Title: Homo sapiens GM2A, Ganglioside GM2 activator (entries 1 to 265 of 795)

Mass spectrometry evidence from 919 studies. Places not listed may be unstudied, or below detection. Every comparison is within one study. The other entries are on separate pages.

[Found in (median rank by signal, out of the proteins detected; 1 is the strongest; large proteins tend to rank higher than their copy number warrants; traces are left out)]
  skin-derived mast cells [rank 17 of 4100 (1 study)]
  microglia [rank 59 of 7200 (1 study)]
  adipose tissue mast cells [rank 50 of 3000 (1 study)]
  skin mast cells [rank 61 of 2900 (1 study)]
  iPSC-derived macrophages [rank 76 of 4500 (4 studies, 40 to 660)]
  stratum corneum [rank 71 of 3500 (1 study)]
  sweat [rank 55 of 920 (2 studies, 53 to 57)]
  amniotic fluid [rank 99 of 1700 (2 studies, 78 to 120)]
  urine [rank 64 of 700 (14 studies, middle half 39 to 180)]
  monocyte-derived macrophages [rank 200 of 4300 (9 studies, middle half 120 to 330)]
  pancreatic stroma [rank 160 of 2000 (1 study)]
  tumor-associated macrophages [rank 260 of 4700 (2 studies, 240 to 280)]
  iPSC-derived retinal pigment epithelium [rank 370 of 7600 (1 study)]
  cerebrospinal fluid [rank 120 of 720 (33 studies, middle half 88 to 160)]
  N/TERT-1 keratinocytes [rank 370 of 6900 (1 study)]
  iPSC-derived microglia [rank 320 of 4800 (4 studies, 70 to 1200)]
  MUTZ-3 cells [rank 320 of 4200 (1 study)]
  vitreous humor [rank 130 of 640 (3 studies, 120 to 340)]
  differentiated neurons [rank 310 of 3200 (1 study)]
  limbal epithelial stem cells [rank 390 of 4100 (1 study)]
  epidermis of skin equivalent [rank 380 of 3700 (1 study)]
  organotypic epidermis [rank 570 of 6700 (1 study)]
  feces [rank 180 of 610 (1 study)]
  uterine fluid [rank 380 of 2400 (1 study)]
  differentiated neural progenitor cells [rank 640 of 5900 (1 study)]
  OKF6/TERT1 cells [rank 540 of 4100 (1 study)]
  intracranial artery [rank 180 of 420 (1 study)]
  skin organoid epidermis [rank 720 of 7100 (1 study)]
  hepatocyte-like cells [rank 490 of 3300 (1 study)]
  gingival epithelial cells [rank 290 of 1100 (1 study)]
  BT12 cells [rank 440 of 2400 (1 study)]
  valve interstitial cells [rank 790 of 7600 (1 study)]
  circulating osteoprogenitor cells [rank 490 of 2900 (1 study)]
  municipal wastewater influent (microbial community with Homo sapiens) [rank 880 of 9000 (1 study)]
  cultured adipocytes [rank 750 of 6000 (1 study)]
  semen [rank 350 of 1300 (2 studies, 270 to 430)]
  BeWo b30 cells [rank 630 of 4000 (1 study)]
  melanoma [rank 860 of 7300 (3 studies, 820 to 1300)]
  CuFi-5 cells [rank 620 of 3700 (1 study)]
  retinal pigment epithelium [rank 880 of 7100 (1 study)]
  leukemic stem/progenitor cells [rank 960 of 7800 (1 study)]
  saliva [rank 310 of 820 (3 studies, 300 to 530)]
  LGG275 astrocytoma cells [rank 800 of 5300 (1 study)]
  air-liquid interface bronchial epithelial cultures (Homo sapiens with Rhinovirus C) [rank 480 of 1900 (1 study)]
  aqueous humor [rank 300 of 740 (6 studies, 160 to 490)]
  iPSC-derived dopaminergic neurons [rank 1100 of 8800 (1 study)]
  glomerulus [rank 550 of 2300 (2 studies, 190 to 910)]
  cardiac microtissue [rank 670 of 3300 (1 study)]
  telencephalic organoids [rank 900 of 5900 (1 study)]
  kidney endothelial cells [rank 1100 of 8500 (1 study)]
  cardiac endothelial cells [rank 1100 of 8400 (1 study)]
  granulosa cells [rank 730 of 3400 (3 studies, 710 to 1100)]
  stem cell-derived islets [rank 860 of 4700 (1 study)]
  iPSC-derived midbrain dopaminergic neurons [rank 1000 of 6800 (2 studies, 780 to 1300)]
  BJ fibroblasts [rank 640 of 2500 (1 study)]
  bone marrow plasma cells [rank 910 of 4900 (2 studies, 770 to 1000)]
  glomeruli [rank 740 of 3300 (2 studies, 190 to 1300)]
  synovial fibroblasts [rank 850 of 4100 (2 studies, 740 to 960)]
  epidermal keratinocytes [rank 680 of 2600 (2 studies, 260 to 1100)]
  dermal interstitial fluid [rank 480 of 1300 (1 study)]
  gastric tumor stroma [rank 530 of 1500 (1 study)]
  bronchial epithelial cells (Homo sapiens with Severe acute respiratory syndrome-related coronavirus) [rank 1000 of 5400 (1 study)]
  blood outgrowth endothelial cells [rank 1200 of 8300 (1 study)]
  K029A cells [rank 1100 of 6600 (1 study)]
  bronchoalveolar lavage fluid [rank 590 of 1800 (3 studies, 460 to 680)]
  sputum [rank 600 of 1800 (3 studies, 480 to 940)]
  neutrophils [rank 770 of 3000 (4 studies, 420 to 1100)]
  ReN-derived astrocytes [rank 680 of 2300 (1 study)]
  HBEC3-KT cells [rank 960 of 4600 (1 study)]
  SK-BR-3 cells [rank 1100 of 5600 (3 studies, 260 to 2000)]
  tubulointerstitium [rank 500 of 1300 (1 study)]
  HBLAK cells [rank 690 of 2400 (1 study)]
  inner limiting membrane [rank 370 of 670 (1 study)]
  exocrine pancreas parenchyma [rank 710 of 2500 (1 study)]
  astrocytes (Homo sapiens with Human immunodeficiency virus 1 with Severe acute respiratory syndrome coronavirus 2) [rank 1100 of 5600 (1 study)]
  lung endothelial cells [rank 1300 of 8500 (1 study)]
  kidney [rank 760 of 2700 (8 studies, middle half 550 to 1100)]
  gastric tumor tissue [rank 560 of 1500 (1 study)]
  breast milk [rank 320 of 460 (1 study)]
  tear fluid and conjunctival cells [rank 500 of 1100 (1 study)]
  keratinocytes [rank 950 of 4000 (3 studies, 520 to 1900)]
  astrocytes (Homo sapiens with Severe acute respiratory syndrome coronavirus 2) [rank 1100 of 5600 (1 study)]
  nasal secretions [rank 570 of 1400 (1 study)]
  astrocytes [rank 1200 of 5600 (1 study)]
  bronchial epithelial cells (Homo sapiens with Severe acute respiratory syndrome coronavirus 2) [rank 1100 of 5400 (1 study)]
  oral squamous cell carcinoma tissue [rank 650 of 1700 (1 study)]
  head and neck squamous cell carcinoma tumor [rank 1500 of 9200 (1 study)]
  hepatic progenitor cells [rank 940 of 3400 (1 study)]
  WI-38 cells [rank 830 of 2500 (1 study)]
  low-grade serous ovarian carcinoma cell lines [rank 1200 of 5500 (1 study)]
  MCF10A cells [rank 1300 of 6300 (7 studies, 460 to 2200)]
  tear fluid [rank 810 of 2400 (5 studies, 490 to 1200)]
  monocyte-derived dendritic cells [rank 770 of 2100 (1 study)]
  bronchial epithelial cells [rank 1100 of 4600 (2 studies, 810 to 1400)]
  liver endothelial cells [rank 1500 of 8400 (1 study)]
  germinal vesicle oocytes [rank 1300 of 6000 (1 study)]
  anus [rank 860 of 2600 (1 study)]
  peripheral blood AML blasts [rank 1300 of 5500 (1 study)]
  iPSC-derived cardiomyocytes [rank 1300 of 6000 (5 studies, 810 to 2700)]
  macrophages [rank 1100 of 3600 (2 studies, 420 to 1700)]
  prostate cancer organoids [rank 1500 of 7100 (1 study)]
  alveolar type 2 epithelial cells [rank 900 of 2600 (1 study)]
  skin [rank 960 of 2900 (11 studies, middle half 440 to 1100)]
  epidermis [rank 760 of 1800 (2 studies, 240 to 1300)]
  THP-1 macrophages [rank 1200 of 4800 (9 studies, middle half 920 to 2600)]
  ocular surface [rank 720 of 1600 (1 study)]
  cardiac organoids [rank 1300 of 5200 (2 studies, 1100 to 1500)]
  mobilized peripheral blood CD34+ cells [rank 1600 of 8300 (1 study)]
  nasal epithelium ALI culture [rank 1200 of 4300 (1 study)]
  intracellular in epithelial cells (Pseudomonas aeruginosa with Homo sapiens) [rank 1200 of 4200 (1 study)]
  motor cortex [rank 1000 of 3000 (1 study)]
  peripheral blood leukemia cells [rank 1400 of 5600 (3 studies, 1200 to 1500)]
  oocytes [rank 810 of 1900 (1 study)]
  glioblastoma primary cells [rank 1100 of 3200 (1 study)]
  lung [rank 1300 of 4700 (7 studies, 520 to 2400)]
  pericytes (Homo sapiens with Severe acute respiratory syndrome coronavirus 2) [rank 1500 of 6500 (1 study)]
  SGBS preadipocytes [rank 970 of 2600 (1 study)]
  nasal epithelium ALI culture (Homo sapiens with Severe acute respiratory syndrome coronavirus 2) [rank 1300 of 4300 (1 study)]
  heart [rank 1300 of 4300 (2 studies, 1200 to 1300)]
  vertebra [rank 1400 of 5700 (1 study)]
  brain endothelial cells [rank 1800 of 8500 (1 study)]
  VCaP cells [rank 1500 of 6300 (2 studies, 1000 to 2000)]
  monocytes [rank 1000 of 2900 (4 studies, 950 to 1900)]
  sonicate fluid [rank 830 of 1900 (2 studies, 670 to 990)]
  pancreatic tumor [rank 1700 of 8200 (2 studies, 1500 to 2000)]
  LNCaP cells [rank 1500 of 6100 (6 studies, 980 to 3400)]
  blood neutrophils [rank 1100 of 3500 (10 studies, middle half 940 to 1400)]
  myocardium [rank 1500 of 6000 (1 study)]
  iPSC-derived astrocytes (Homo sapiens with JC polyomavirus) [rank 1700 of 7600 (1 study)]
  pericytes (Homo sapiens with Human immunodeficiency virus 1 with Severe acute respiratory syndrome coronavirus 2) [rank 1600 of 6500 (1 study)]
  pancreatic duct-like organoids [rank 1400 of 5200 (2 studies, 1300 to 1500)]
  aortic valve [rank 1200 of 3800 (1 study)]
  endothelial colony forming cells [rank 1800 of 8300 (1 study)]
  kidney cortex [rank 1400 of 4600 (2 studies, 1300 to 1500)]
  MM.1S cells [rank 1600 of 6400 (6 studies, 920 to 2500)]
  SeAx cells [rank 1200 of 3500 (1 study)]
  embryonic stem cells [rank 1700 of 7200 (5 studies, 1400 to 4100)]
  induced hepatocytes [rank 1600 of 5900 (1 study)]
  2-cell embryo [rank 1600 of 6100 (1 study)]
  tumor interstitial fluid [rank 970 of 2200 (1 study)]
  epiretinal membrane [rank 700 of 1200 (1 study)]
  urinary bladder [rank 1400 of 4600 (1 study)]
  placenta [rank 940 of 2100 (2 studies, 500 to 1400)]
  fibroblastic foci [rank 1100 of 2700 (1 study)]
  Tig120 fibroblasts [rank 1200 of 3500 (1 study)]
  OCI-Ly1 cells [rank 1900 of 7900 (1 study)]
  Burkitt lymphoma tumor [rank 1500 of 4900 (1 study)]
  gingiva [rank 800 of 1400 (1 study)]
  kidney tubulointerstitium [rank 1700 of 6800 (1 study)]
  diffuse intrinsic pontine glioma cells [rank 1200 of 3300 (1 study)]
  alveoli [rank 800 of 1400 (1 study)]
  aortic endothelial cells [rank 1700 of 6100 (2 studies, 1500 to 1800)]
  ovarian tumor [rank 1900 of 7300 (3 studies, 1800 to 3300)]
  monocytes (Homo sapiens with Zika virus) [rank 1200 of 2800 (1 study)]
  AML cells [rank 1600 of 5400 (2 studies, 1400 to 1900)]
  pancreatic β-like cell spheroids [rank 1100 of 2400 (1 study)]
  lymphoma cell lines [rank 2100 of 9100 (1 study)]
  dermal fibroblasts [rank 1600 of 5300 (6 studies, 750 to 4400)]
  prostate [rank 1100 of 2500 (3 studies, 1100 to 2100)]
  placenta barrier model [rank 1900 of 7000 (1 study)]
  N/TERT keratinocytes [rank 1500 of 4700 (1 study)]
  mesenchymal stem cells [rank 1600 of 4800 (2 studies, 1500 to 1600)]
  SD-1 cells [rank 1700 of 5700 (1 study)]
  A431 cells [rank 1800 of 6200 (4 studies, 1000 to 4500)]
  SK-MEL-28 cells [rank 1900 of 7000 (2 studies, 1900 to 2000)]
  bone marrow mesenchymal stromal cells [rank 1600 of 4800 (2 studies, 1000 to 2200)]
  frontal cortex [rank 1700 of 5500 (2 studies, 1200 to 2300)]
  MV4-11 cells [rank 1900 of 6700 (5 studies, 1100 to 2100)]
  proximal tubular epithelial cells [rank 1900 of 6400 (1 study)]
  hESC-derived organoids [rank 2000 of 7200 (1 study)]
  Mono-Mac-6 cells [rank 1800 of 6000 (1 study)]
  induced neurons [rank 2000 of 6700 (4 studies, 1800 to 2700)]
  pericytes [rank 1900 of 6500 (1 study)]
  chronic lymphocytic leukemia cells [rank 1500 of 3800 (3 studies, 1200 to 1600)]
  neurons [rank 1800 of 5800 (1 study)]
  iPSC-derived neuronal cells [rank 2100 of 7600 (1 study)]
  trophoblast stem cells [rank 1700 of 5200 (2 studies, 840 to 2600)]
  T cells [rank 1700 of 5100 (3 studies, 1000 to 2200)]
  DKFZ-BT40 cells [rank 1800 of 5600 (1 study)]
  transplanted colon organoids [rank 1700 of 4700 (1 study)]
  double-positive cells [rank 1800 of 5800 (1 study)]
  JeKo-1 cells [rank 1800 of 5500 (1 study)]
  OMM2.3 cells [rank 1400 of 3300 (1 study)]
  epithelium overlying fibroblastic foci [rank 1200 of 2500 (1 study)]
  MM6 cells [rank 1900 of 5900 (1 study)]
  HGEK-16 gingival keratinocytes (Homo sapiens with Aggregatibacter actinomycetemcomitans) [rank 1400 of 3300 (1 study)]
  pelvis [rank 1800 of 5400 (1 study)]
  neural progenitor cells [rank 2000 of 6500 (2 studies, 1500 to 2500)]
  SKM-1 cells [rank 1900 of 6000 (1 study)]
  neuroepithelial stem cells [rank 1400 of 3200 (1 study)]
  SCC-25 cells [rank 1400 of 3300 (1 study)]
  interventricular septum [rank 1900 of 5400 (1 study)]
  bone marrow leukemic blasts [rank 1200 of 2200 (1 study)]
  skull [rank 1600 of 4200 (2 studies, 1600 to 1700)]
  intestinal epithelial cell monolayers [rank 1900 of 5500 (1 study)]
  colon mucosa [rank 1500 of 3300 (3 studies, 1300 to 1600)]
  iPSC-derived astrocytes [rank 2100 of 6800 (4 studies, 470 to 3000)]
  small airway [rank 1300 of 2600 (1 study)]
  HFF-1 cells [rank 1900 of 5400 (3 studies, 1200 to 2800)]
  iPSC-derived myoblasts [rank 2000 of 5700 (1 study)]
  peripheral blood leukocytes [rank 1700 of 4100 (1 study)]
  iPS cells [rank 1600 of 3800 (4 studies, 1400 to 2800)]
  TT cells [rank 2400 of 8100 (1 study)]
  brainstem [rank 1700 of 4000 (1 study)]
  renal proximal tubular epithelial cells (Homo sapiens with BK polyomavirus) [rank 2100 of 6400 (1 study)]
  adrenal gland [rank 2100 of 6300 (1 study)]
  HL-60 cells [rank 1900 of 5400 (3 studies, 1100 to 2500)]
  DLD-1 cells [rank 2500 of 8900 (3 studies, 2500 to 4800)]
  AMO-1 cells [rank 1900 of 5300 (1 study)]
  coronary artery endothelial cells [rank 1800 of 4700 (3 studies, 960 to 1900)]
  fibroblasts (Homo sapiens with Human betaherpesvirus 5) [rank 2200 of 6900 (1 study)]
  CHP-212 cells [rank 1200 of 1900 (1 study)]
  skull bone marrow [rank 1800 of 4300 (1 study)]
  lentoid bodies [rank 2500 of 8700 (1 study)]
  Ramos cells [rank 2000 of 5500 (4 studies, 1800 to 2600)]
  liver metastasis [rank 2300 of 7000 (1 study)]
  adipocytes [rank 1500 of 3000 (1 study)]
  Panc-1 cells [rank 2200 of 6200 (6 studies, 1400 to 4100)]
  PLB-985 cells [rank 2100 of 5900 (1 study)]
  gastric tumor tissue immune cells [rank 1100 of 1600 (1 study)]
  H441 cells [rank 2400 of 7700 (2 studies, 1900 to 3000)]
  iPSC-derived midbrain progenitor cells [rank 2300 of 6700 (1 study)]
  HGEK-16 gingival keratinocytes (Homo sapiens with Aggregatibacter aphrophilus) [rank 1600 of 3300 (1 study)]
  adrenal medulla [rank 1400 of 2400 (1 study)]
  lung tumor [rank 2100 of 5700 (4 studies, 1300 to 2400)]
  bone marrow mesenchymal stem cells [rank 1200 of 1700 (1 study)]
  renal proximal tubular epithelial cells [rank 2300 of 6400 (1 study)]
  carotid atherosclerotic plaque [rank 1600 of 3000 (2 studies, 1100 to 2000)]
  carotid artery [rank 1300 of 2200 (1 study)]
  MOLM-13 cells [rank 2500 of 7600 (2 studies, 2000 to 3000)]
  kidney organoids [rank 1700 of 3500 (1 study)]
  prostate tumor orthograft (Homo sapiens with Mus musculus) [rank 1500 of 2700 (1 study)]
  AML blasts [rank 2200 of 5800 (2 studies, 1700 to 2600)]
  ileum [rank 1700 of 3500 (1 study)]
  esophagus [rank 2200 of 5800 (3 studies, 1500 to 2800)]
  esophageal epithelium [rank 1400 of 2500 (1 study)]
  coronary artery smooth muscle cells [rank 1700 of 3600 (2 studies, 1400 to 2100)]
  1411H cells [rank 1300 of 2100 (1 study)]
  honeycomb cyst airway [rank 1700 of 3500 (1 study)]
  SK-HEP-1 cells [rank 1700 of 3600 (1 study)]
  brain organoids (Homo sapiens with Oropouche virus) [rank 2100 of 5200 (1 study)]
  mesangial cells [rank 2400 of 6800 (1 study)]
  kidney tubular epithelial cells [rank 2800 of 9200 (1 study)]
  U937 cells [rank 2100 of 5400 (6 studies, 1000 to 3400)]
  DKFZ-BT66 cells [rank 2200 of 5700 (1 study)]
  EBC-1 cells [rank 2500 of 7100 (1 study)]
  cerebral organoids [rank 2400 of 6500 (6 studies, 1100 to 4000)]
  high-grade glioma [rank 2000 of 4600 (1 study)]
  HGEK-16 gingival keratinocytes [rank 1600 of 3100 (1 study)]
  THP-1 cells [rank 2300 of 6000 (11 studies, middle half 1900 to 2600)]
  breast [rank 2400 of 6600 (2 studies, 2300 to 2500)]
  HUVEC [rank 2700 of 8500 (3 studies, 1700 to 2800)]
  pleura [rank 2200 of 5500 (1 study)]
  internal thoracic artery endothelial cells [rank 1600 of 3000 (1 study)]
  NCI-H2030 cells [rank 2200 of 5600 (2 studies, 1400 to 3100)]
  HGEK-16 gingival keratinocytes (Homo sapiens with Aggregatibacter aphrophilus with Aggregatibacter actinomycetemcomitans) [rank 1700 of 3300 (1 study)]
  exocrine pancreas [rank 2300 of 5800 (2 studies, 2000 to 2500)]
  urothelial cells [rank 2600 of 7500 (1 study)]
  MDA-MB-468 cells [rank 2400 of 6200 (4 studies, 1500 to 2700)]
  right ventricle myocardium [rank 1500 of 2600 (1 study)]
  fibroblasts [rank 2300 of 5700 (4 studies, 2100 to 3600)]
  midbrain organoids [rank 2000 of 4400 (2 studies, 1600 to 2400)]
  naive B cells [rank 1700 of 3300 (2 studies, 1100 to 2400)]
  T47D cells [rank 2000 of 4600 (4 studies, 1800 to 2500)]
  HepaRG cells [rank 1400 of 2200 (1 study)]